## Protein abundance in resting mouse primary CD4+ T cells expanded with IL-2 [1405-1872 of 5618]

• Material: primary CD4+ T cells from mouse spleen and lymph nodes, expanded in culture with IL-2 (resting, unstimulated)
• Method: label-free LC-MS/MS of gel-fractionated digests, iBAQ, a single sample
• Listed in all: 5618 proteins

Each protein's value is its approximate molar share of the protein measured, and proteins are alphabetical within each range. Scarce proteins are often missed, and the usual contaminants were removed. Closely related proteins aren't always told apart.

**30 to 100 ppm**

| gene | name |
| --- | --- |
| Abcf2 | ATP-binding cassette sub-family F member 2 |
| Acaca | Acetyl-CoA carboxylase 1 |
| Acads | Short-chain specific acyl-CoA dehydrogenase, mitochondrial |
| Acadvl | Very long-chain specific acyl-CoA dehydrogenase, mitochondrial |
| Acap1 | Arf-GAP with coiled-coil, ANK repeat and PH domain-containing protein 1 |
| Acp5 | Tartrate-resistant acid phosphatase type 5 |
| Actn1 | Alpha-actinin-1 |
| Acyp1 | Acylphosphatase-1 |
| Adi1 | Acireductone dioxygenase |
| Adnp | Activity-dependent neuroprotector homeobox protein |
| Agfg1 | Arf-GAP domain and FG repeat-containing protein 1 |
| Ago2 | Protein argonaute-2 |
| Aifm1 | Apoptosis-inducing factor 1, mitochondrial |
| Ak3 | GTP:AMP phosphotransferase AK3, mitochondrial |
| Akap8 | A-kinase anchor protein 8 |
| Akr1b10 | aldose reductase |
| Aldh16a1 | Aldehyde dehydrogenase family 16 member A1 |
| Anapc1 | Anaphase-promoting complex subunit 1 |
| Anxa4 | Annexin A4 |
| Ap1g2 | AP-1 complex subunit gamma-like 2 |
| Ap1s1 | AP-1 complex subunit sigma-1A |
| Ap2a2 | AP-2 complex subunit alpha-2 |
| Ap2m1 | AP-2 complex subunit mu |
| Ap2s1 | AP-2 complex subunit sigma |
| Appl1 | DCC-interacting protein 13-alpha |
| Arhgef2 | Rho guanine nucleotide exchange factor 2 |
| Arhgef6 | Rho guanine nucleotide exchange factor 6 |
| Arl1 | ADP-ribosylation factor-like protein 1 |
| Arl3 | ADP-ribosylation factor-like protein 3 |
| Armc10 | Armadillo repeat-containing protein 10 |
| Asf1b | Histone chaperone ASF1B |
| Asns | Asparagine synthetase [glutamine-hydrolyzing] |
| Atad2 | ATPase family AAA domain-containing protein 2 |
| Atl3 | Atlastin-3 |
| Atp2a3 | Sarcoplasmic/endoplasmic reticulum calcium ATPase 3 |
| Atp6v1e1 | V-type proton ATPase subunit E 1 |
| Atp6v1g1 | V-type proton ATPase subunit G 1 |
| Atrx | Transcriptional regulator ATRX |
| Atxn10 | Ataxin-10 |
| Bcap29 | B-cell receptor-associated protein 29 |
| Bcl2 | Apoptosis regulator Bcl-2 |
| Birc5 | Baculoviral IAP repeat-containing protein 5 |
| Birc6 | Dual E2 ubiquitin-conjugating enzyme/E3 ubiquitin-protein ligase BIRC6 |
| Blvrb | Flavin reductase (NADPH) |
| Brd4 | Bromodomain-containing protein 4 |
| Brk1 | Protein BRICK1 |
| Camk2d | calcium/calmodulin-dependent protein kinase |
| Carhsp1 | Calcium-regulated heat stable protein 1 |
| Cars1 | Cysteine--tRNA ligase, cytoplasmic |
| Castor1 | Cytosolic arginine sensor for mTORC1 subunit 1 |
| Cbl | E3 ubiquitin-protein ligase CBL |
| Ccdc88b | Coiled-coil domain-containing protein 88B |
| Cd28 | T-cell-specific surface glycoprotein CD28 |
| Cd3d | T-cell surface glycoprotein CD3 delta chain |
| Cdc42se2 | CDC42 small effector protein 2 |
| Cfdp1 | Craniofacial development protein 1 |
| Cggbp1 | CGG triplet repeat-binding protein 1 |
| Chchd2 | Coiled-coil-helix-coiled-coil-helix domain-containing protein 2 |
| Ciao2b | Cytosolic iron-sulfur assembly component 2B |
| Cisd1 | CDGSH iron-sulfur domain-containing protein 1 |
| Cisd2 | CDGSH iron-sulfur domain-containing protein 2 |
| Cks2 | Cyclin-dependent kinases regulatory subunit 2 |
| Clec2d | C-type lectin domain family 2 member D |
| Clip1 | CAP-Gly domain-containing linker protein 1 |
| Clns1a | Methylosome subunit pICln |
| Clpp | ATP-dependent Clp protease proteolytic subunit, mitochondrial |
| Cnot9 | CCR4-NOT transcription complex subunit 9 |
| Copg2 | Coatomer subunit gamma-2 |
| Cops2 | COP9 signalosome complex subunit 2 |
| Cops3 | COP9 signalosome complex subunit 3 |
| Cpsf2 | Cleavage and polyadenylation specificity factor subunit 2 |
| Cradd | Death domain-containing protein CRADD |
| Csde1 | Cold shock domain-containing protein E1 |
| Csnk1a1 | Casein kinase I isoform alpha |
| Cst7 | Cystatin-F |
| Cstf2 | Cleavage stimulation factor subunit 2 |
| Ctnnbl1 | Beta-catenin-like protein 1 |
| Ctsa | Lysosomal protective protein |
| Ctsc | Dipeptidyl peptidase 1 |
| Ctse | Cathepsin E |
| Ctsz | Cathepsin Z |
| Cul3 | Cullin-3 |
| Cul4b | Cullin-4B |
| Cwc15 | Spliceosome-associated protein CWC15 homolog |
| Cybc1 | Cytochrome b-245 chaperone 1 |
| Cyria | CYFIP-related Rac1 interactor A |
| Dbr1 | Lariat debranching enzyme |
| Dck | Deoxycytidine kinase |
| Dctn2 | Dynactin subunit 2 |
| Dcun1d1 | DCN1-like protein 1 |
| Def6 | Differentially expressed in FDCP 6 |
| Denr | Density-regulated protein |
| Dgka | Diacylglycerol kinase alpha |
| Dhrs4 | Dehydrogenase/reductase SDR family member 4 |
| Dlat | Dihydrolipoyllysine-residue acetyltransferase component of pyruvate dehydrogenase complex, mitochondrial |
| Dlst | Dihydrolipoyllysine-residue succinyltransferase component of 2-oxoglutarate dehydrogenase complex, mitochondrial |
| Dnajc13 | DnaJ heat shock protein family (Hsp40) member C13 |
| Dnajc2 | DnaJ homolog subfamily C member 2 |
| Dnajc3 | DnaJ homolog subfamily C member 3 |
| Dnajc7 | DnaJ homolog subfamily C member 7 |
| Dnm1l | Dynamin-1-like protein |
| Dnph1 | 5-hydroxymethyl-dUMP N-hydrolase |
| Dock10 | Dedicator of cytokinesis protein 10 |
| Dr1 | Protein Dr1 |
| Drap1 | Dr1-associated corepressor |
| Drg1 | Developmentally-regulated GTP-binding protein 1 |
| Dstn | Destrin |
| Dtymk | Thymidylate kinase |
| Dync1i2 | Cytoplasmic dynein 1 intermediate chain 2 |
| Dync1li1 | Cytoplasmic dynein 1 light intermediate chain 1 |
| Edf1 | Endothelial differentiation-related factor 1 |
| Eefsec | Selenocysteine-specific elongation factor |
| Eif1b | Eukaryotic translation initiation factor 1b |
| Eif4e3 | Eukaryotic translation initiation factor 4E type 3 |
| Eif4g2 | Eukaryotic translation initiation factor 4 gamma 2 |
| Elf1 | ETS-related transcription factor Elf-1 |
| Elovl5 | Very long chain fatty acid elongase 5 |
| Elp1 | Elongator complex protein 1 |
| Emc8 | ER membrane protein complex subunit 8 |
| Eml2 | Echinoderm microtubule-associated protein-like 2 |
| Eml4 | Echinoderm microtubule-associated protein-like 4 |
| Ep300 | Histone acetyltransferase p300 |
| Epb41l2 | Band 4.1-like protein 2 |
| Exosc1 | Exosome complex component CSL4 |
| Exosc10 | Exosome complex component 10 |
| Exosc2 | Exosome complex component RRP4 |
| Exosc3 | Exosome complex component RRP40 |
| Exosc7 | Exosome complex exonuclease RRP42 |
| Exosc8 | Exosome complex component RRP43 |
| Exosc9 | Exosome complex component RRP45 |
| Faah | Fatty-acid amide hydrolase 1 |
| Fam98b | Protein FAM98B |
| Fbll1 | RNA 2'-O-methyltransferase FBLL1 |
| Fhit | Bis(5'-adenosyl)-triphosphatase |
| Fhl3 | Four and a half LIM domains protein 3 |
| Fip1l1 | Pre-mRNA 3'-end-processing factor FIP1 |
| Fkbp8 | Peptidyl-prolyl cis-trans isomerase FKBP8 |
| Fli1 | Friend leukemia integration 1 transcription factor |
| Fxr1 | RNA-binding protein FXR1 |
| Fyn | Tyrosine-protein kinase Fyn |
| Gabarap/Gabarapl1 | Gamma-aminobutyric acid receptor-associated protein |
| Gabpa | GA-binding protein alpha chain |
| Gbp6 | Guanylate-binding protein 6 |
| Gbp7 | Guanylate-binding protein 7 |
| Gdi1 | Rab GDP dissociation inhibitor alpha |
| Ggact | Gamma-glutamylaminecyclotransferase |
| Gid8 | Glucose-induced degradation protein 8 homolog |
| Gimap3 | GTPase IMAP family member 3 |
| Git2 | GIT ArfGAP 2 |
| Glb1 | Beta-galactosidase |
| Glrx5 | Glutaredoxin-related protein 5, mitochondrial |
| Gls | Glutaminase kidney isoform, mitochondrial |
| Gng2 | Guanine nucleotide-binding protein G(I)/G(S)/G(O) subunit gamma-2 |
| Gorasp2 | Golgi reassembly-stacking protein 2 |
| Gps1 | COP9 signalosome complex subunit 1 |
| Gpsm3 | G-protein-signaling modulator 3 |
| Grap | GRB2-related adapter protein |
| Gstk1 | Glutathione S-transferase kappa 1 |
| Gtf2b | Transcription initiation factor IIB |
| Gtf2f1 | General transcription factor IIF subunit 1 |
| Gzmc | Granzyme C |
| H1-5 | Histone H1.5 |
| H2-Q7/H2-Q9 | H-2 class I histocompatibility antigen, Q7 alpha chain |
| Hdac2 | Histone deacetylase 2 |
| Hdhd2 | Haloacid dehalogenase-like hydrolase domain-containing protein 2 |
| Hexb | Beta-hexosaminidase subunit beta |
| Hibadh | 3-hydroxyisobutyrate dehydrogenase, mitochondrial |
| Higd1a | HIG1 domain family member 1A, mitochondrial |
| Hk2 | Hexokinase-2 |
| Hmgcl | Hydroxymethylglutaryl-CoA lyase, mitochondrial |
| Hmgcs1 | Hydroxymethylglutaryl-CoA synthase, cytoplasmic |
| Hpcal1 | Hippocalcin-like protein 1 |
| Hsd17b4 | Peroxisomal multifunctional enzyme type 2 |
| Htt | Huntingtin |
| Iah1 | Isoamyl acetate-hydrolyzing esterase 1 homolog |
| Iars2 | Isoleucine--tRNA ligase, mitochondrial |
| Idh3b | Isocitrate dehydrogenase |
| Idh3g | Isocitrate dehydrogenase [NAD] subunit gamma 1, mitochondrial |
| Ik | Protein Red |
| Ilk | Scaffold protein ILK |
| Ints3 | Integrator complex subunit 3 |
| Ipo4 | Importin-4 |
| Irf4 | Interferon regulatory factor 4 |
| Isoc2a | Isochorismatase domain-containing protein 2A |
| Ist1 | IST1 homolog |
| Kdelr2 | ER lumen protein-retaining receptor 2 |
| Kif15 | Kinesin-like protein KIF15 |
| Lamp1 | Lysosome-associated membrane glycoprotein 1 |
| Lamtor2 | Ragulator complex protein LAMTOR2 |
| Lamtor3 | Ragulator complex protein LAMTOR3 |
| Lamtor4 | Ragulator complex protein LAMTOR4 |
| Lat | Linker for activation of T-cells family member 1 |
| Ldhb | L-lactate dehydrogenase B chain |
| Lgals3 | Galectin-3 |
| Lman1 | Protein ERGIC-53 |
| Lmnb2 | Lamin-B2 |
| Lrrc8c | Volume-regulated anion channel subunit LRRC8C |
| Lrrfip1 | Leucine-rich repeat flightless-interacting protein 1 |
| Lsm12 | Protein LSM12 |
| Lsm14a | Protein LSM14 homolog A |
| Lxn | Latexin |
| Ly9 | T-lymphocyte surface antigen Ly-9 |
| Lztfl1 | Leucine zipper transcription factor-like protein 1 |
| M6pr | Cation-dependent mannose-6-phosphate receptor |
| Macf1 | Microtubule-actin cross-linking factor 1, isoforms 1/2/3/4 |
| Madd | MAP kinase-activating death domain protein |
| Map1s | Microtubule-associated protein 1S |
| Mapk14 | Mitogen-activated protein kinase 14 |
| Mapk3 | Mitogen-activated protein kinase 3 |
| Mcmbp | Mini-chromosome maintenance complex-binding protein |
| Mdp1 | Magnesium-dependent phosphatase 1 |
| Mesd | LRP chaperone MESD |
| Metap1 | Methionine aminopeptidase 1 |
| Mettl26 | Methyltransferase-like 26 |
| Mical1 | [F-actin]-monooxygenase MICAL1 |
| Mlec | Malectin |
| Mob3a | MOB kinase activator 3A |
| Mob4 | MOB-like protein phocein |
| Mogs | Mannosyl-oligosaccharide glucosidase |
| Mpst | 3-mercaptopyruvate sulfurtransferase |
| Mrpl12 | Large ribosomal subunit protein bL12m |
| Mrps23 | Small ribosomal subunit protein mS23 |
| Msra | Mitochondrial peptide methionine sulfoxide reductase |
| Mtarc2 | Mitochondrial amidoxime reducing component 2 |
| Mvp | Major vault protein |
| Myo18a | Unconventional myosin-XVIIIa |
| Naa25 | N-alpha-acetyltransferase 25, NatB auxiliary subunit |
| Nae1 | NEDD8-activating enzyme E1 regulatory subunit |
| Nat10 | RNA cytidine acetyltransferase |
| Nbeal2 | Neurobeachin-like protein 2 |
| Ncapd3 | Condensin-2 complex subunit D3 |
| Ncapg2 | Condensin-2 complex subunit G2 |
| Ncaph | Condensin complex subunit 2 |
| Ndrg1 | Protein NDRG1 |
| Ndufa11 | NADH dehydrogenase [ubiquinone] 1 alpha subcomplex subunit 11 |
| Ndufa13 | NADH dehydrogenase [ubiquinone] 1 alpha subcomplex subunit 13 |
| Ndufa2 | NADH dehydrogenase [ubiquinone] 1 alpha subcomplex subunit 2 |
| Ndufa9 | NADH dehydrogenase [ubiquinone] 1 alpha subcomplex subunit 9, mitochondrial |
| Ndufab1 | Acyl carrier protein, mitochondrial |
| Ndufb1 | NADH dehydrogenase [ubiquinone] 1 beta subcomplex subunit 1 |
| Ndufb3 | NADH dehydrogenase [ubiquinone] 1 beta subcomplex subunit 3 |
| Ndufb5 | NADH dehydrogenase [ubiquinone] 1 beta subcomplex subunit 5, mitochondrial |
| Ndufb7 | NADH dehydrogenase [ubiquinone] 1 beta subcomplex subunit 7 |
| Ndufb9 | NADH dehydrogenase [ubiquinone] 1 beta subcomplex subunit 9 |
| Ndufc2 | NADH dehydrogenase [ubiquinone] 1 subunit C2 |
| Ndufs1 | NADH-ubiquinone oxidoreductase 75 kDa subunit, mitochondrial |
| Ndufs2 | NADH dehydrogenase [ubiquinone] iron-sulfur protein 2, mitochondrial |
| Ndufs5 | NADH dehydrogenase [ubiquinone] iron-sulfur protein 5 |
| Ndufs6 | NADH dehydrogenase [ubiquinone] iron-sulfur protein 6, mitochondrial |
| Ndufv1 | NADH dehydrogenase [ubiquinone] flavoprotein 1, mitochondrial |
| Ndufv2 | NADH dehydrogenase [ubiquinone] flavoprotein 2, mitochondrial |
| Necap2 | Adaptin ear-binding coat-associated protein 2 |
| Nfkb2 | Nuclear factor NF-kappa-B p100 subunit |
| Nfya | Nuclear transcription factor Y subunit alpha |
| Nipbl | Nipped-B-like protein |
| Nipsnap1 | Protein NipSnap homolog 1 |
| Nipsnap3b | Protein NipSnap homolog 3B |
| Nit2 | Omega-amidase NIT2 |
| Npepl1 | Probable aminopeptidase NPEPL1 |
| Nploc4 | Nuclear protein localization protein 4 homolog |
| Nqo2 | Ribosyldihydronicotinamide dehydrogenase [quinone] |
| Nras | GTPase NRas |
| Nrbp1 | Nuclear receptor-binding protein |
| Nrdc | Nardilysin |
| Nsdhl | Sterol-4-alpha-carboxylate 3-dehydrogenase, decarboxylating |
| Nsf | Vesicle-fusing ATPase |
| Nub1 | NEDD8 ultimate buster 1 |
| Nubp1 | Cytosolic Fe-S cluster assembly factor NUBP1 |
| Nudt2 | Bis(5'-nucleosyl)-tetraphosphatase [asymmetrical] |
| Nup107 | Nuclear pore complex protein Nup107 |
| Nup188 | Nucleoporin NUP188 |
| Nup35 | Nucleoporin NUP35 |
| Nup37 | Nucleoporin Nup37 |
| Nup50 | Nuclear pore complex protein Nup50 |
| Nup54 | Nuclear pore complex protein Nup54 |
| Nup58 | Nucleoporin p58/p45 |
| Nxt1 | NTF2-related export protein 1 |
| Oas3 | 2'-5'-oligoadenylate synthase 3 |
| Osgep | tRNA N6-adenosine threonylcarbamoyltransferase |
| Ostc | Oligosaccharyltransferase complex subunit OSTC |
| Oxsr1 | Serine/threonine-protein kinase OSR1 |
| Pacs1 | Phosphofurin acidic cluster sorting protein 1 |
| Pam16 | Mitochondrial import inner membrane translocase subunit TIM16 |
| Paox | Peroxisomal N(1)-acetyl-spermine/spermidine oxidase |
| Parp3 | Protein mono-ADP-ribosyltransferase PARP3 |
| Parp9 | Protein mono-ADP-ribosyltransferase PARP9 |
| Pbrm1 | Protein polybromo-1 |
| Pck2 | Phosphoenolpyruvate carboxykinase [GTP], mitochondrial |
| Pdcl3 | Phosducin-like protein 3 |
| Pde12 | 2',5'-phosphodiesterase 12 |
| Pdxk | Pyridoxal kinase |
| Pef1 | Peflin |
| Pepd | Xaa-Pro dipeptidase |
| Pgrmc1 | Membrane-associated progesterone receptor component 1 |
| Pgrmc2 | Membrane-associated progesterone receptor component 2 |
| Phf6 | PHD finger protein 6 |
| Picalm | Phosphatidylinositol-binding clathrin assembly protein |
| Pik3cd | Phosphatidylinositol 4,5-bisphosphate 3-kinase catalytic subunit delta isoform |
| Pitpnb | Phosphatidylinositol transfer protein beta isoform |
| Pkn1 | Serine/threonine-protein kinase N1 |
| Plaat3 | Phospholipase A and acyltransferase 3 |
| Plgrkt | Plasminogen receptor (KT) |
| Plin3 | Perilipin-3 |
| Pno1 | RNA-binding protein PNO1 |
| Pola2 | DNA polymerase alpha subunit B |
| Pold2 | DNA polymerase delta subunit 2 |
| Pole3 | DNA polymerase epsilon subunit 3 |
| Polr2g | DNA-directed RNA polymerase II subunit RPB7 |
| Polr2k | DNA-directed RNA polymerases I, II, and III subunit RPABC4 |
| Polr2l | DNA-directed RNA polymerases I, II, and III subunit RPABC5 |
| Ppa2 | Inorganic pyrophosphatase 2, mitochondrial |
| Ppif | Peptidyl-prolyl cis-trans isomerase F, mitochondrial |
| Ppme1 | Protein phosphatase methylesterase 1 |
| Ppp1cc | Serine/threonine-protein phosphatase PP1-gamma catalytic subunit |
| Ppp1r11 | E3 ubiquitin-protein ligase PPP1R11 |
| Ppp1r12a | Protein phosphatase 1 regulatory subunit 12A |
| Ppp1r8 | Nuclear inhibitor of protein phosphatase 1 |
| Ppp2r5d | Serine/threonine-protein phosphatase 2A 56 kDa regulatory subunit |
| Ppp3r1 | Calcineurin subunit B type 1 |
| Ppp4c | Serine/threonine-protein phosphatase 4 catalytic subunit |
| Ppp6r1 | Serine/threonine-protein phosphatase 6 regulatory subunit 1 |
| Pqbp1 | Polyglutamine-binding protein 1 |
| Prim2 | DNA primase large subunit |
| Prmt5 | Protein arginine N-methyltransferase 5 |
| Prpf38a | Pre-mRNA-splicing factor 38A |
| Prpf4 | U4/U6 small nuclear ribonucleoprotein Prp4 |
| Prpf6 | Pre-mRNA-processing factor 6 |
| Prps2 | Ribose-phosphate pyrophosphokinase 2 |
| Psmd10 | 26S proteasome non-ATPase regulatory subunit 10 |
| Psmd9 | 26S proteasome non-ATPase regulatory subunit 9 |
| Ptpn1 | Tyrosine-protein phosphatase non-receptor type 1 |
| Ptpn2 | Tyrosine-protein phosphatase non-receptor type 2 |
| Pus7 | Pseudouridylate synthase 7 homolog |
| Pycr3 | Pyrroline-5-carboxylate reductase 3 |
| Pyhin1/Ifi214 | Pyrin and HIN domain-containing protein 1 |
| QNG1 | Queuosine 5'-phosphate N-glycosylase/hydrolase |
| Rab27a | Ras-related protein Rab-27A |
| Rab5a | Ras-related protein Rab-5A |
| Rab8b | Ras-related protein Rab-8B |
| Ranbp3 | Ran-binding protein 3 |
| Rap2b | Ras-related protein Rap-2b |
| Rasa3 | Ras GTPase-activating protein 3 |
| Rassf5 | Ras association domain-containing protein 5 |
| Rbm10 | RNA-binding protein 10 |
| Rbm15 | RNA-binding protein 15 |
| Rbm17 | Splicing factor 45 |
| Rbm22 | Pre-mRNA-splicing factor RBM22 |
| Rbm38/Rbm24 | RNA-binding protein 38 |
| Rbm7 | RNA-binding protein 7 |
| Rcsd1 | CapZ-interacting protein |
| Rela | Transcription factor p65 |
| Rer1 | Protein RER1 |
| Rfc2 | Replication factor C subunit 2 |
| Rfc3 | Replication factor C subunit 3 |
| Rfc4 | Replication factor C subunit 4 |
| Rif1 | Telomere-associated protein RIF1 |
| Rigi | Antiviral innate immune response receptor RIG-I |
| Rnf213 | E3 ubiquitin-protein ligase RNF213 |
| Rnmt | mRNA cap guanine-N(7) methyltransferase |
| Rnpep | Aminopeptidase B |
| Rpe | Ribulose-phosphate 3-epimerase |
| Rpia | Ribose-5-phosphate isomerase |
| Rrm2 | Ribonucleoside-diphosphate reductase subunit M2 |
| Rrp12 | RRP12-like protein |
| Rsl1d1 | Ribosomal L1 domain-containing protein 1 |
| Rwdd1 | RWD domain-containing protein 1 |
| Safb | Scaffold attachment factor B1 |
| Samm50 | Sorting and assembly machinery component 50 homolog |
| Scfd1 | Sec1 family domain-containing protein 1 |
| Scpep1 | Retinoid-inducible serine carboxypeptidase |
| Sdhd | Succinate dehydrogenase [ubiquinone] cytochrome b small subunit, mitochondrial |
| Sec23ip | SEC23-interacting protein |
| Selenof | Selenoprotein F |
| Sell | L-selectin |
| Sf3a2 | Splicing factor 3A subunit 2 |
| Sf3b4 | Splicing factor 3B subunit 4 |
| Sfxn3 | Sideroflexin-3 |
| Sgta | Small glutamine-rich tetratricopeptide repeat-containing protein alpha |
| Slc30a7 | Zinc transporter 7 |
| Slc44a2 | Choline transporter-like protein 2 |
| Slirp | SRA stem-loop-interacting RNA-binding protein, mitochondrial |
| Sltm | SAFB-like transcription modulator |
| Smarcb1 | SWI/SNF-related matrix-associated actin-dependent regulator of chromatin subfamily B member 1 |
| Smarcd1 | SWI/SNF-related matrix-associated actin-dependent regulator of chromatin subfamily D member 1 |
| Smarcd2 | SWI/SNF-related matrix-associated actin-dependent regulator of chromatin subfamily D member 2 |
| Snrpc | U1 small nuclear ribonucleoprotein C |
| Snx1 | Sorting nexin-1 |
| Snx5 | Sorting nexin-5 |
| Sp1 | Transcription factor Sp1 |
| Sp110 | Sp110 nuclear body protein |
| Spag7 | Sperm-associated antigen 7 |
| Srp68 | Signal recognition particle subunit SRP68 |
| Srrm1 | Serine/arginine repetitive matrix protein 1 |
| Srsf4 | Serine/arginine-rich splicing factor 4 |
| Srsf9 | Serine/arginine-rich splicing factor 9 |
| Ssr3 | Translocon-associated protein subunit gamma |
| Ssu72 | RNA polymerase II subunit A C-terminal domain phosphatase SSU72 |
| Stk17b | Serine/threonine-protein kinase 17B |
| Stk26 | Serine/threonine-protein kinase 26 |
| Stt3a | Dolichyl-diphosphooligosaccharide--protein glycosyltransferase subunit STT3A |
| Stxbp2 | Syntaxin-binding protein 2 |
| Sucla2 | Succinate--CoA ligase [ADP-forming] subunit beta, mitochondrial |
| Suclg2 | Succinate--CoA ligase [GDP-forming] subunit beta, mitochondrial |
| Sumo3 | Small ubiquitin-related modifier 3 |
| Tbcd | Tubulin-specific chaperone D |
| Tbl1xr1 | F-box-like/WD repeat-containing protein TBL1XR1 |
| Tbl3 | Transducin beta-like protein 3 |
| Tfg | TFG protein |
| Thoc2 | THO complex subunit 2 |
| Thop1 | Thimet oligopeptidase |
| Timm50 | Mitochondrial import inner membrane translocase subunit TIM50 |
| Timm8a1 | Mitochondrial import inner membrane translocase subunit Tim8 A |
| Timm9 | Mitochondrial import inner membrane translocase subunit Tim9 |
| Tm9sf2 | Transmembrane 9 superfamily member 2 |
| Tmem167a | Protein kish-A |
| Tmod3 | Tropomodulin-3 |
| Tmsb15b1 | Thymosin beta |
| Tnpo3 | Transportin-3 |
| Tomm70 | Mitochondrial import receptor subunit TOM70 |
| Tpm4 | Tropomyosin alpha-4 chain |
| Tra2a | Transformer-2 protein homolog alpha |
| Trappc3 | Trafficking protein particle complex subunit 3 |
| Trir | Telomerase RNA component interacting RNase |
| Trrap | Transformation/transcription domain-associated protein |
| Tubb3 | Tubulin beta-3 chain |
| Txn2 | Thioredoxin, mitochondrial |
| Txndc12 | Thioredoxin domain-containing protein 12 |
| U2surp | U2 snRNP-associated SURP motif-containing protein |
| Uba6 | Ubiquitin-like modifier-activating enzyme 6 |
| Uba7 | Ubiquitin-like modifier-activating enzyme 7 |
| Ubap2 | Ubiquitin-associated protein 2 |
| Ube2h | Ubiquitin-conjugating enzyme E2 H |
| Ube2z | Ubiquitin-conjugating enzyme E2 Z |
| Ube3a | Ubiquitin-protein ligase E3A |
| Ubl4a | Ubiquitin-like protein 4A |
| Ubr4 | E3 ubiquitin-protein ligase UBR4 |
| Ubr5 | E3 ubiquitin-protein ligase UBR5 |
| Ubxn7 | UBX domain-containing protein 7 |
| Ufc1 | Ubiquitin-fold modifier-conjugating enzyme 1 |
| Ufm1 | Ubiquitin-fold modifier 1 |
| Unc119b | Protein unc-119 homolog B |
| Unc13d | Protein unc-13 homolog D |
| Uqcrh | Cytochrome b-c1 complex subunit 6, mitochondrial |
| Uqcrq | Cytochrome b-c1 complex subunit 8 |
| Uso1 | General vesicular transport factor p115 |
| Utp20 | Small subunit processome component 20 homolog |
| Vps28 | Vacuolar protein sorting-associated protein 28 homolog |
| Vta1 | Vacuolar protein sorting-associated protein VTA1 homolog |
| Vwa5a | von Willebrand factor A domain-containing protein 5A |
| Wapl | Wings apart-like protein homolog |
| Wasf2 | Actin-binding protein WASF2 |
| Wbp11 | WW domain-binding protein 11 |
| Wdr18 | WD repeat-containing protein 18 |
| Wdr33 | pre-mRNA 3' end processing protein WDR33 |
| Wdr43 | WD repeat-containing protein 43 |
| Wdr77 | Methylosome protein WDR77 |
| Wnk1 | Serine/threonine-protein kinase WNK1 |
| Xpnpep1 | Xaa-Pro aminopeptidase 1 |
| Xpo5 | Exportin-5 |
| Xrcc5 | X-ray repair cross-complementing protein 5 |
| Xrcc6 | X-ray repair cross-complementing protein 6 |
| Ykt6 | Synaptobrevin homolog YKT6 |
| Ythdf2 | YTH domain-containing family protein 2 |
| Yy1 | Transcriptional repressor protein YY1 |
| Zbtb8os | Protein archease |
| Zc3h4 | Zinc finger CCCH domain-containing protein 4 |
| Zc3hav1 | Zinc finger CCCH-type antiviral protein 1 |
| Zcchc8 | Zinc finger CCHC domain-containing protein 8 |